Dynein light chain 1, cytoplasmic (DYNLL1) in Macaca fascicularis [P61273]

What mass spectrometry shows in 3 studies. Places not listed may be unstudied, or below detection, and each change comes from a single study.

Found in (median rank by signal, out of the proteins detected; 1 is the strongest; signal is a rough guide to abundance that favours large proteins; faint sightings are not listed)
sperm | rank 89 of 1500 (1 study)
spinal cord | rank 1100 of 5200 (1 study)
cerebral cortex | rank 1700 of 5300 (1 study)

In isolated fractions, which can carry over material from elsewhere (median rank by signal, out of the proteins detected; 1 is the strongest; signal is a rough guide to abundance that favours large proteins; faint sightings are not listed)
cerebral cortex, synaptosomes | rank 1100 of 7900 (1 study)